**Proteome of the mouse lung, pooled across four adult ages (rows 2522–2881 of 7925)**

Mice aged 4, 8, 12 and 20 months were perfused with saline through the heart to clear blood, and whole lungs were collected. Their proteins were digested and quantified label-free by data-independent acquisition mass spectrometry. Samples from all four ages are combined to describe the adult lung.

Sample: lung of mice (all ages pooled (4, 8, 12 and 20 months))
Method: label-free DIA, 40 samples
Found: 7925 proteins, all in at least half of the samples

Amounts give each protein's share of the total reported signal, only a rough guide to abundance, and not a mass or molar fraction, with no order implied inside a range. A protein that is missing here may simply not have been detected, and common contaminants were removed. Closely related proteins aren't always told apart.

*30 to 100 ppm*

| gene | accession | description |
| --- | --- | --- |
| A1bg | Q19LI2 | Alpha-1B-glycoprotein |
| Aacs | Q9D2R0 | Acetoacetyl-CoA synthetase |
| Abce1 | P61222 | ATP-binding cassette sub-family E member 1 |
| Acot1 | O55137 | Acyl-coenzyme A thioesterase 1 |
| Acsm1 | Q91VA0 | Acyl-coenzyme A synthetase ACSM1, mitochondrial |
| Actr1b | Q8R5C5 | Beta-centractin |
| Afg3l2 | Q8JZQ2 | Mitochondrial inner membrane m-AAA protease component AFG3L2 |
| Aga | Q64191 | N(4)-(beta-N-acetylglucosaminyl)-L-asparaginase |
| Ago1 | Q8CJG1 | Protein argonaute-1 |
| Agpat4 | Q8K4X7 | 1-acyl-sn-glycerol-3-phosphate acyltransferase delta |
| Aip | O08915 | AH receptor-interacting protein |
| Akap13 | E9Q394 | A-kinase anchor protein 13 |
| Akt1 | P31750 | RAC-alpha serine/threonine-protein kinase |
| Ankrd13a | Q80UP5 | Ankyrin repeat domain-containing protein 13A |
| Ap1m2 | Q9WVP1 | AP-1 complex subunit mu-2 |
| Apoc3 | P33622 | Apolipoprotein C-III |
| Arfgef2 | A2A5R2 | Brefeldin A-inhibited guanine nucleotide-exchange protein 2 |
| Arhgef12 | Q8R4H2 | Rho guanine nucleotide exchange factor 12 |
| Arid1a | A2BH40 | AT-rich interactive domain-containing protein 1A |
| Atg3 | Q9CPX6 | Ubiquitin-like-conjugating enzyme ATG3 |
| Atxn2l | Q7TQH0 | Ataxin-2-like protein |
| Babam2 | Q8K3W0 | BRISC and BRCA1-A complex member 2 |
| Bag6 | Q9Z1R2 | Large proline-rich protein BAG6 |
| Bclaf1 | Q8K019 | Bcl-2-associated transcription factor 1 |
| Bin2 | D3Z6Q9 | Bridging integrator 2 |
| Bola2 | Q8BGS2 | BolA-like protein 2 |
| Camk2g | Q923T9 | Calcium/calmodulin-dependent protein kinase type II subunit gamma |
| Ccar1 | Q8CH18 | Cell division cycle and apoptosis regulator protein 1 |
| Ceacam1 | P31809 | Cell adhesion molecule CEACAM1 |
| Cept1 | Q8BGS7 | Choline/ethanolaminephosphotransferase 1 |
| Cers2 | Q924Z4 | Ceramide synthase 2 |
| Chordc1 | Q9D1P4 | Cysteine and histidine-rich domain-containing protein 1 |
| Ckap5 | A2AGT5 | Cytoskeleton-associated protein 5 |
| Cmas | Q99KK2 | N-acylneuraminate cytidylyltransferase |
| Col12a1 | Q60847 | Collagen alpha-1(XII) chain |
| Col1a1 | P11087 | Collagen alpha-1(I) chain |
| Colec12 | Q8K4Q8 | Collectin-12 |
| Commd2 | Q8BXC6 | COMM domain-containing protein 2 |
| Copg2 | Q9QXK3 | Coatomer subunit gamma-2 |
| Csnk2a2 | O54833 | Casein kinase II subunit alpha' |
| Ctbp2 | P56546 | C-terminal-binding protein 2 |
| Cul3 | Q9JLV5 | Cullin-3 |
| Cul5 | Q9D5V5 | Cullin-5 |
| Cyp20a1 | Q8BKE6 | Cytochrome P450 20A1 |
| Dctn5 | Q9QZB9 | Dynactin subunit 5 |
| Ddx21 | Q9JIK5 | Nucleolar RNA helicase 2 |
| Ddx39a | Q8VDW0 | ATP-dependent RNA helicase DDX39A |
| Ddx42 | Q810A7 | ATP-dependent RNA helicase DDX42 |
| Ddx46 | Q569Z5 | Probable ATP-dependent RNA helicase DDX46 |
| Dhrs7b | Q99J47 | Dehydrogenase/reductase SDR family member 7B |
| Dnajc9 | Q91WN1 | DnaJ homolog subfamily C member 9 |
| Ecm1 | Q61508 | Extracellular matrix protein 1 |
| Eef1a2 | P62631 | Elongation factor 1-alpha 2 |
| Eif3m | Q99JX4 | Eukaryotic translation initiation factor 3 subunit M |
| Emc2 | Q9CRD2 | ER membrane protein complex subunit 2 |
| Entpd2 | O55026 | Ectonucleoside triphosphate diphosphohydrolase 2 |
| Eogt | Q8BYW9 | EGF domain-specific O-linked N-acetylglucosamine transferase |
| Exoc7 | O35250 | Exocyst complex component 7 |
| Fabp1 | P12710 | Fatty acid-binding protein, liver |
| Faf2 | Q3TDN2 | FAS-associated factor 2 |
| Fcsk | Q7TMC8 | L-fucose kinase |
| G3bp2 | P97379 | Ras GTPase-activating protein-binding protein 2 |
| Galnt2 | Q6PB93 | Polypeptide N-acetylgalactosaminyltransferase 2 |
| Gbe1 | Q9D6Y9 | 1,4-alpha-glucan-branching enzyme |
| Gcn1 | E9PVA8 | Stalled ribosome sensor GCN1 |
| Ghitm | Q91VC9 | Growth hormone-inducible transmembrane protein |
| Glb1 | P23780 | Beta-galactosidase |
| Glrx5 | Q80Y14 | Glutaredoxin-related protein 5, mitochondrial |
| Gltp | Q9JL62 | Glycolipid transfer protein |
| Golgb1 | E9PVZ8 | Golgi autoantigen, golgin subfamily b, macrogolgin 1 |
| Gp1bb | P56400 | Platelet glycoprotein Ib beta chain |
| Gphn | Q8BUV3 | Gephyrin |
| H2bc21 | Q64524 | Histone H2B type 2-E |
| Hdac2 | P70288 | Histone deacetylase 2 |
| Hnmt | Q91VF2 | Histamine N-methyltransferase |
| Hook3 | Q8BUK6 | Protein Hook homolog 3 |
| Hsbp1 | Q9CQZ1 | Heat shock factor-binding protein 1 |
| Ide | Q9JHR7 | Insulin-degrading enzyme |
| Ifitm2 | Q99J93 | Interferon-induced transmembrane protein 2 |
| Igf2r | Q07113 | Cation-independent mannose-6-phosphate receptor |
| Igkv10-95 | A0A075B5L0 | Immunoglobulin kappa variable 10-95 |
| Igkv14-111 | A0A140T8P9 | Immunoglobulin kappa variable 14-111 |
| Il16 | O54824 | Pro-interleukin-16 |
| Irf2bp2 | E9Q1P8 | Interferon regulatory factor 2-binding protein 2 |
| Itga5 | P11688 | Integrin alpha-5 |
| Itgam | P05555 | Integrin alpha-M |
| Itm2b | O89051 | Integral membrane protein 2B |
| Itpr1 | P11881 | Inositol 1,4,5-trisphosphate-gated calcium channel ITPR1 |
| Jchain | P01592 | Immunoglobulin J chain |
| Klc4 | Q9DBS5 | Kinesin light chain 4 |
| Lancl1 | O89112 | Glutathione S-transferase LANCL1 |
| Lmf2 | Q8C3X8 | Lipase maturation factor 2 |
| Lpin2 | Q99PI5 | Phosphatidate phosphatase LPIN2 |
| Lrba | Q9ESE1 | Lipopolysaccharide-responsive and beige-like anchor protein |
| Lsm12 | Q9D0R8 | Protein LSM12 |
| Lzic | Q8K3C3 | Protein LZIC |
| Magi2 | Q9WVQ1 | Membrane-associated guanylate kinase, WW and PDZ domain-containing protein 2 |
| Magi3 | Q9EQJ9 | Membrane-associated guanylate kinase, WW and PDZ domain-containing protein 3 |
| Man2a1 | P27046 | Alpha-mannosidase 2 |
| Man2b1 | O09159 | Lysosomal alpha-mannosidase |
| Man2b2 | O54782 | Epididymis-specific alpha-mannosidase |
| Map1b | P14873 | Microtubule-associated protein 1B |
| Mapre3 | Q6PER3 | Microtubule-associated protein RP/EB family member 3 |
| Mlf1 | Q9QWV4 | Myeloid leukemia factor 1 |
| Mmab | Q9D273 | Corrinoid adenosyltransferase MMAB |
| Mmrn2 | A6H6E2 | Multimerin-2 |
| Mrpl12 | Q9DB15 | Large ribosomal subunit protein bL12m |
| Mtnd1 | P03888 | NADH-ubiquinone oxidoreductase chain 1 |
| Mtnd4 | P03911 | NADH-ubiquinone oxidoreductase chain 4 |
| Mtnd5 | P03921 | NADH-ubiquinone oxidoreductase chain 5 |
| Mustn1 | Q99JI1 | Musculoskeletal embryonic nuclear protein 1 |
| Myo1e | E9Q634 | Unconventional myosin-Ie |
| Naa15 | Q80UM3 | N-alpha-acetyltransferase 15, NatA auxiliary subunit |
| Ncstn | P57716 | Nicastrin |
| Nexn | Q7TPW1 | Nexilin |
| Nfia | Q02780 | Nuclear factor 1 A-type |
| Nfkbib | Q60778 | NF-kappa-B inhibitor beta |
| Nhp2 | Q9CRB2 | H/ACA ribonucleoprotein complex subunit 2 |
| Nif3l1 | Q9EQ80 | NIF3-like protein 1 |
| Nolc1 | E9Q5C9 | Nucleolar and coiled-body phosphoprotein 1 |
| Nomo1 | Q6GQT9 | BOS complex subunit NOMO1 |
| Nrdc | Q8BHG1 | Nardilysin |
| Nup107 | Q8BH74 | Nuclear pore complex protein Nup107 |
| P2rx4 | Q9JJX6 | P2X purinoceptor 4 |
| Pbxip1 | Q3TVI8 | Pre-B-cell leukemia transcription factor-interacting protein 1 |
| Pdk3 | Q922H2 | [Pyruvate dehydrogenase (acetyl-transferring)] kinase isozyme 3, mitochondrial |
| Pfas | Q5SUR0 | Phosphoribosylformylglycinamidine synthase |
| Pfdn6 | Q03958 | Prefoldin subunit 6 |
| Pgk2 | P09041 | Phosphoglycerate kinase 2 |
| Pitpnb | P53811 | Phosphatidylinositol transfer protein beta isoform |
| Pitpnc1 | Q8K4R4 | Cytoplasmic phosphatidylinositol transfer protein 1 |
| Pitpnm1 | O35954 | Membrane-associated phosphatidylinositol transfer protein 1 |
| Pkn1 | P70268 | Serine/threonine-protein kinase N1 |
| Pkn2 | Q8BWW9 | Serine/threonine-protein kinase N2 |
| Plaa | P27612 | Phospholipase A-2-activating protein |
| Plcb4 | Q91UZ1 | 1-phosphatidylinositol 4,5-bisphosphate phosphodiesterase |
| Plekho2 | Q8K124 | Pleckstrin homology domain-containing family O member 2 |
| Plscr2 | Q9DCW2 | Phospholipid scramblase 2 |
| Plxna1 | P70206 | Plexin-A1 |
| Plxnb2 | B2RXS4 | Plexin-B2 |
| Pml | Q60953 | Protein PML |
| Pnn | O35691 | Pinin |
| Ppcs | Q8VDG5 | Phosphopantothenate--cysteine ligase |
| Ppp1cc | P63087 | Serine/threonine-protein phosphatase PP1-gamma catalytic subunit |
| Ppp1r18 | Q8BQ30 | Phostensin |
| Ppp1r2 | Q9DCL8 | Protein phosphatase inhibitor 2 |
| Psmf1 | Q8BHL8 | Proteasome inhibitor PI31 subunit |
| Pxdn | Q3UQ28 | Peroxidasin homolog |
| Rangap1 | P46061 | Ran GTPase-activating protein 1 |
| Rap1gds1 | E9Q912 | Rap1 GTPase-GDP dissociation stimulator 1 |
| Rgcc | Q9DBX1 | Regulator of cell cycle RGCC |
| Ripk1 | Q60855 | Receptor-interacting serine/threonine-protein kinase 1 |
| Rnf114 | Q9ET26 | E3 ubiquitin-protein ligase RNF114 |
| Rnf7 | Q9WTZ1 | RING-box protein 2 |
| S100g | P97816 | Protein S100-G |
| Sec24b | Q80ZX0 | Sec24-related gene family, member B (S. cerevisiae) |
| Sel1l | Q9Z2G6 | Protein sel-1 homolog 1 |
| Sf3a1 | Q8K4Z5 | Splicing factor 3A subunit 1 |
| Sf3b5 | Q923D4 | Splicing factor 3B subunit 5 |
| Skic8 | Q9ERF3 | Superkiller complex protein 8 |
| Slc12a7 | Q9WVL3 | Solute carrier family 12 member 7 |
| Smarcb1 | Q9Z0H3 | SWI/SNF-related matrix-associated actin-dependent regulator of chromatin subfamily B member 1 |
| Smn1 | P97801 | Survival motor neuron protein |
| Specc1l | Q2KN98 | Cytospin-A |
| Srp14 | P16254 | Signal recognition particle 14 kDa protein |
| Srsf11 | E9Q6E5 | Serine and arginine-rich-splicing factor 11 |
| Steap3 | Q8CI59 | Metalloreductase STEAP3 |
| Stk17b | Q8BG48 | Serine/threonine-protein kinase 17B |
| Strip1 | Q8C079 | Striatin-interacting protein 1 |
| Strn | O55106 | Striatin |
| Sts | P50427 | Steryl-sulfatase |
| Sult1a1 | P52840 | Sulfotransferase 1A1 |
| Syne1 | Q6ZWR6 | Nesprin-1 |
| Tacc1 | Q6Y685 | Transforming acidic coiled-coil-containing protein 1 |
| Tamalin | Q9JJA9 | General receptor for phosphoinositides 1-associated scaffold protein |
| Tbcc | Q8VCN9 | Tubulin-specific chaperone C |
| Thumpd1 | Q99J36 | THUMP domain-containing protein 1 |
| Timm9 | Q9WV98 | Mitochondrial import inner membrane translocase subunit Tim9 |
| Tiprl | Q8BH58 | TIP41-like protein |
| Tma7 | Q8K003 | Translation machinery-associated protein 7 |
| Tmx4 | Q8C0L0 | Thioredoxin-related transmembrane protein 4 |
| Tnnc1 | P19123 | Troponin C, slow skeletal and cardiac muscles |
| Tpr | F6ZDS4 | Nucleoprotein TPR |
| Treml1 | Q8K558 | Trem-like transcript 1 protein |
| Tsg101 | Q61187 | Tumor susceptibility gene 101 protein |
| Txnip | Q8BG60 | Thioredoxin-interacting protein |
| Uba5 | Q8VE47 | Ubiquitin-like modifier-activating enzyme 5 |
| Ube2k | P61087 | Ubiquitin-conjugating enzyme E2 K |
| Uchl5 | Q9WUP7 | Ubiquitin carboxyl-terminal hydrolase isozyme L5 |
| Unc45a | Q99KD5 | Protein unc-45 homolog A |
| Vps13c | Q8BX70 | Intermembrane lipid transfer protein VPS13C |
| Wdr37 | Q8CBE3 | WD repeat-containing protein 37 |
| Wipf1 | Q8K1I7 | WAS/WASL-interacting protein family member 1 |
| Xpnpep2 | B1AVD1 | Xaa-Pro aminopeptidase 2 |
| Ykt6 | Q9CQW1 | Synaptobrevin homolog YKT6 |
| Zc3hav1 | Q3UPF5 | Zinc finger CCCH-type antiviral protein 1 |
| Znf22 | Q9ERU3 | Zinc finger protein 22 |

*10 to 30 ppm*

| gene | protein id | protein |
| --- | --- | --- |
| Abhd12 | Q99LR1 | Lysophosphatidylserine lipase ABHD12 |
| Acot11 | Q8VHQ9 | Acyl-coenzyme A thioesterase 11 |
| Agap3 | Q8VHH5 | Arf-GAP with GTPase, ANK repeat and PH domain-containing protein 3 |
| Agps | Q8C0I1 | Alkyldihydroxyacetonephosphate synthase, peroxisomal |
| Aldob | Q91Y97 | Fructose-bisphosphate aldolase B |
| Alg5 | Q9DB25 | Dolichyl-phosphate beta-glucosyltransferase |
| Amt | Q8CFA2 | Aminomethyltransferase, mitochondrial |
| Ankfy1 | Q810B6 | Rabankyrin-5 |
| Ap3m1 | Q9JKC8 | AP-3 complex subunit mu-1 |
| Apbb1ip | Q8R5A3 | Amyloid beta A4 precursor protein-binding family B member 1-interacting protein |
| Arih1 | Q9Z1K5 | E3 ubiquitin-protein ligase ARIH1 |
| Arl8a | Q8VEH3 | ADP-ribosylation factor-like protein 8A |
| Art4 | Q9CRA0 | Ecto-ADP-ribosyltransferase 4 |
| Atp13a1 | Q9EPE9 | Endoplasmic reticulum transmembrane helix translocase |
| Bcl7c | O08664 | B-cell CLL/lymphoma 7 protein family member C |
| Bicd2 | Q921C5 | Protein bicaudal D homolog 2 |
| C7 | D3YXF5 | Complement component C7 |
| Casp3 | P70677 | Caspase-3 |
| Casp6 | O08738 | Caspase-6 |
| Ccs | Q9WU84 | Copper chaperone for superoxide dismutase |
| Cfap20 | Q8BTU1 | Cilia- and flagella-associated protein 20 |
| Chmp2b | Q8BJF9 | Charged multivesicular body protein 2b |
| Chtop | Q9CY57 | Chromatin target of PRMT1 protein |
| Clasp2 | Q8BRT1 | CLIP-associating protein 2 |
| Clec1a | Q8BWY2 | C-type lectin domain family 1 member A |
| Clec3b | P43025 | Tetranectin |
| Cmtm6 | Q9CZ69 | CKLF-like MARVEL transmembrane domain-containing protein 6 |
| Cnpy3 | Q9DAU1 | Protein canopy homolog 3 |
| Coro2b | Q8BH44 | Coronin-2B |
| Cpm | Q80V42 | Carboxypeptidase M |
| Creb1 | Q01147 | Cyclic AMP-responsive element-binding protein 1 |
| Creld1 | Q91XD7 | Protein disulfide isomerase Creld1 |
| Crot | Q9DC50 | Peroxisomal carnitine O-octanoyltransferase |
| Cstf2 | Q8BIQ5 | Cleavage stimulation factor subunit 2 |
| Ctnnbl1 | Q9CWL8 | Beta-catenin-like protein 1 |
| Ctps1 | P70698 | CTP synthase 1 |
| Cul4a | Q3TCH7 | Cullin-4A |
| Dab2ip | Q3UHC7 | Disabled homolog 2-interacting protein |
| Dglucy | Q8BH86 | D-glutamate cyclase, mitochondrial |
| Dhcr7 | O88455 | 7-dehydrocholesterol reductase |
| Dnaja4 | Q9JMC3 | DnaJ homolog subfamily A member 4 |
| Dnajb1 | Q9QYJ3 | DnaJ homolog subfamily B member 1 |
| Dnajb11 | Q99KV1 | DnaJ homolog subfamily B member 11 |
| Dok1 | P97465 | Docking protein 1 |
| Ecpas | Q6PDI5 | Proteasome adapter and scaffold protein ECM29 |
| Edf1 | Q9JMG1 | Endothelial differentiation-related factor 1 |
| Efr3a | Q8BG67 | Protein EFR3 homolog A |
| Egflam | Q4VBE4 | Pikachurin |
| Ehd3 | Q9QXY6 | EH domain-containing protein 3 |
| Eif2b5 | Q8CHW4 | Translation initiation factor eIF2B subunit epsilon |
| Emc1 | Q8C7X2 | ER membrane protein complex subunit 1 |
| Erbin | Q80TH2 | Erbin |
| Evpl | Q9D952 | Envoplakin |
| Faah | O08914 | Fatty-acid amide hydrolase 1 |
| Fam98b | Q80VD1 | Protein FAM98B |
| Fdx1 | P46656 | Adrenodoxin, mitochondrial |
| Gatd1 | Q8BFQ8 | Glutamine amidotransferase-like class 1 domain-containing protein 1 |
| Gca | Q8VC88 | Grancalcin |
| Gmds | Q8K0C9 | GDP-mannose 4,6 dehydratase |
| Gnpda1 | O88958 | Glucosamine-6-phosphate deaminase 1 |
| Gpx7 | Q99LJ6 | Glutathione peroxidase 7 |
| Gtf2i | Q9ESZ8 | General transcription factor II-I |
| Hip1r | Q9JKY5 | Huntingtin-interacting protein 1-related protein |
| Hsdl1 | Q8BTX9 | Inactive hydroxysteroid dehydrogenase-like protein 1 |
| Igbp1 | Q61249 | Immunoglobulin-binding protein 1 |
| Igkv3-2 | A0A075B5P0 | Immunoglobulin kappa variable 3-2 |
| Iglv1 | A0A075B663 | Immunoglobulin lambda variable 1 |
| Iigp1 | Q9QZ85 | Interferon-inducible GTPase 1 |
| Irgm1 | Q60766 | Immunity-related GTPase family M protein 1 |
| Itpkb | B2RXC2 | Kinase |
| Itsn2 | Q9Z0R6 | Intersectin-2 |
| Ktn1 | Q61595 | Kinectin |
| Lamtor1 | Q9CQ22 | Ragulator complex protein LAMTOR1 |
| Lclat1 | Q3UN02 | Lysocardiolipin acyltransferase 1 |
| Lemd3 | Q9WU40 | Inner nuclear membrane protein Man1 |
| Lipa | Q9Z0M5 | Lysosomal acid lipase/cholesteryl ester hydrolase |
| Lss | Q8BLN5 | Lanosterol synthase |
| Ltbp4 | Q8K4G1 | Latent-transforming growth factor beta-binding protein 4 |
| Lyrm4 | Q8K215 | LYR motif-containing protein 4 |
| Man2c1 | Q91W89 | Alpha-mannosidase 2C1 |
| Map2k3 | O09110 | Dual specificity mitogen-activated protein kinase kinase 3 |
| Mapk12 | O08911 | Mitogen-activated protein kinase 12 |
| Mbnl1 | Q9JKP5 | Muscleblind-like protein 1 |
| Me2 | Q99KE1 | NAD-dependent malic enzyme, mitochondrial |
| Mlf2 | Q99KX1 | Myeloid leukemia factor 2 |
| Mre11 | Q61216 | Double-strand break repair protein MRE11 |
| Mtco1 | P00397 | Cytochrome c oxidase subunit 1 |
| Mtmr6 | Q8VE11 | Phosphatidylinositol-3,5-bisphosphate 3-phosphatase MTMR6 |
| Muc1 | Q02496 | Mucin-1 |
| Myl11 | P97457 | Myosin regulatory light chain 11 |
| Ndufaf7 | Q9CWG8 | Protein arginine methyltransferase NDUFAF7, mitochondrial |
| Nfib | P97863 | Nuclear factor 1 B-type |
| Ngly1 | Q9JI78 | Peptide-N(4)-(N-acetyl-beta-glucosaminyl)asparagine amidase |
| Nup35 | Q8R4R6 | Nucleoporin NUP35 |
| Opa3 | Q505D7 | Optic atrophy 3 protein homolog |
| Otud4 | B2RRE7 | OTU domain-containing protein 4 |
| P4ha1 | Q60715 | Prolyl 4-hydroxylase subunit alpha-1 |
| P4ha2 | Q60716 | Prolyl 4-hydroxylase subunit alpha-2 |
| Paip1 | Q8VE62 | Polyadenylate-binding protein-interacting protein 1 |
| Pak3 | Q61036 | Serine/threonine-protein kinase PAK 3 |
| Parp4 | E9PYK3 | Protein mono-ADP-ribosyltransferase PARP4 |
| Pde6d | O55057 | Retinal rod rhodopsin-sensitive cGMP 3',5'-cyclic phosphodiesterase subunit delta |
| Pgm2l1 | Q8CAA7 | Glucose 1,6-bisphosphate synthase |
| Pi4ka | E9Q3L2 | Phosphatidylinositol 4-kinase alpha |
| Pigs | Q6PD26 | GPI-anchor transamidase component PIGS |
| Plbd2 | Q3TCN2 | Putative phospholipase B-like 2 |
| Plcg2 | Q8CIH5 | 1-phosphatidylinositol 4,5-bisphosphate phosphodiesterase gamma-2 |
| Pmpcb | Q9CXT8 | Mitochondrial-processing peptidase subunit beta |
| Pnkp | Q9JLV6 | Bifunctional polynucleotide phosphatase/kinase |
| Polq | Q8CGS6 | DNA polymerase theta |
| Ppp1r14c | Q8R4S0 | Protein phosphatase 1 regulatory subunit 14C |
| Ppp2r5c | Q60996 | Serine/threonine-protein phosphatase 2A 56 kDa regulatory subunit gamma isoform |
| Prkcb | P68404 | Protein kinase C beta type |
| Prorsd1 | Q9D820 | Prolyl-tRNA synthetase associated domain-containing protein 1 |
| Prpf6 | Q91YR7 | Pre-mRNA-processing factor 6 |
| Prxl2b | Q9DB60 | Prostamide/prostaglandin F synthase |
| Psat1 | Q99K85 | Phosphoserine aminotransferase |
| Ptges | Q9JM51 | Prostaglandin E synthase |
| Ptpn1 | P35821 | Tyrosine-protein phosphatase non-receptor type 1 |
| Pyhin1 | Q8BV49 | Pyrin and HIN domain-containing protein 1 |
| Rab9a | Q9R0M6 | Ras-related protein Rab-9A |
| Rabep2 | Q91WG2 | Rab GTPase-binding effector protein 2 |
| Rac3 | P60764 | Ras-related C3 botulinum toxin substrate 3 |
| Ranbp3 | Q9CT10 | Ran-binding protein 3 |
| Rbp4 | Q00724 | Retinol-binding protein 4 |
| Reps2 | Q80XA6 | RalBP1-associated Eps domain-containing protein 2 |
| Rhob | P62746 | Rho-related GTP-binding protein RhoB |
| Sec61g | P60060 | Protein transport protein Sec61 subunit gamma |
| Slain2 | Q8CI08 | SLAIN motif-containing protein 2 |
| Slc12a4 | Q9JIS8 | Solute carrier family 12 member 4 |
| Slc6a2 | O55192 | Sodium-dependent noradrenaline transporter |
| Smpd2 | O70572 | Sphingomyelin phosphodiesterase 2 |
| Smtn | Q921U8 | Smoothelin |
| Sncg | Q9Z0F7 | Gamma-synuclein |
| Snrnp40 | Q6PE01 | U5 small nuclear ribonucleoprotein 40 kDa protein |
| Snx4 | Q91YJ2 | Sorting nexin-4 |
| Spart | Q8R1X6 | Spartin |
| Stam | P70297 | Signal transducing adapter molecule 1 |
| Stxbp6 | Q8R3T5 | Syntaxin-binding protein 6 |
| Supt16h | Q920B9 | FACT complex subunit SPT16 |
| Taok1 | Q5F2E8 | Serine/threonine-protein kinase TAO1 |
| Tbc1d10a | P58802 | TBC1 domain family member 10A |
| Tbcd | Q8BYA0 | Tubulin-specific chaperone D |
| Tecpr1 | Q80VP0 | Tectonin beta-propeller repeat-containing protein 1 |
| Tmem231 | Q3U284 | Transmembrane protein 231 |
| Tmod2 | Q9JKK7 | Tropomodulin-2 |
| Tomm34 | Q9CYG7 | Mitochondrial import receptor subunit TOM34 |
| Tomm40 | Q9QYA2 | Mitochondrial import receptor subunit TOM40 homolog |
| Tor3a | Q9ER38 | Torsin-3A |
| Tprg1l | Q9DBS2 | Tumor protein p63-regulated gene 1-like protein |
| Tram1 | Q91V04 | Translocating chain-associated membrane protein 1 |
| Trim25 | Q61510 | E3 ubiquitin/ISG15 ligase TRIM25 |
| Trip12 | G5E870 | E3 ubiquitin-protein ligase TRIP12 |
| Tspan4 | Q9DCK3 | Tetraspanin-4 |
| Txnrd2 | Q9JLT4 | Thioredoxin reductase 2, mitochondrial |
| Uaca | Q8CGB3 | Uveal autoantigen with coiled-coil domains and ankyrin repeats |
| Uck1 | P52623 | Uridine-cytidine kinase 1 |
| Ufl1 | Q8CCJ3 | E3 UFM1-protein ligase 1 |
| Usp7 | Q6A4J8 | Ubiquitin carboxyl-terminal hydrolase 7 |
| Vma21 | Q78T54 | Vacuolar ATPase assembly integral membrane protein Vma21 |
| Vrk1 | Q80X41 | Serine/threonine-protein kinase VRK1 |
| Vsir | Q9D659 | V-type immunoglobulin domain-containing suppressor of T-cell activation |
| Wdr13 | Q91V09 | WD repeat-containing protein 13 |